GPD1 overexpression versus GFP in HEK293T cells with reconstituted ChREBP-MLX: metabolite changes

HEK293T cells engineered with the transcription factor ChREBP and its partner MLX were transfected with cytosolic glycerol-3-phosphate dehydrogenase (GPD1) or with GFP as a control, and polar metabolites were profiled 48 hours later. GPD1 uses NADH to reduce the glycolytic intermediate dihydroxyacetone phosphate to glycerol 3-phosphate. The experiment was designed to tell apart which glycolytic or glycerol-phosphate metabolites might act as the ChREBP-activating signal.

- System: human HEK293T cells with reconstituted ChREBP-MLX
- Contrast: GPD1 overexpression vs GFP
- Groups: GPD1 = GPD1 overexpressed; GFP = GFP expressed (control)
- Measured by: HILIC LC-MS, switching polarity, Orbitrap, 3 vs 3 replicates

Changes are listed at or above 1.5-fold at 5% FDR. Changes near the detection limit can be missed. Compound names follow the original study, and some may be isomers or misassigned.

Of 136 compounds compared, 5 were higher and 6 lower in “GPD1” than in “GFP”.

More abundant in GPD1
Molecule,Fold,Consistent replicates
Pyruvic acid,9.7-fold,3/3
Glycerol 3-phosphate,3.4-fold,3/3
Glycerol,3-fold,3/3
2-Oxoglutaric acid,2.3-fold,3/3
ADP-ribose,1.7-fold,3/3

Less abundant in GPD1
Name,Fold,Consistent replicates
N-Acetylcysteine,3-fold,3/3
Glyceraldehyde 3-phosphate,2.6-fold,3/3
Dihydroxyacetone phosphate,1.8-fold,3/3
dCTP,1.8-fold,3/3
"Sedoheptulose 1,7-bisphosphate",1.7-fold,3/3
UDP-glucuronic acid,1.6-fold,3/3

Glycerol 3-phosphate rises while dihydroxyacetone phosphate and glyceraldehyde 3-phosphate fall, which is what diverting triose phosphates through GPD1 would produce. Pyruvic acid shows the largest increase, and glycerol is also higher.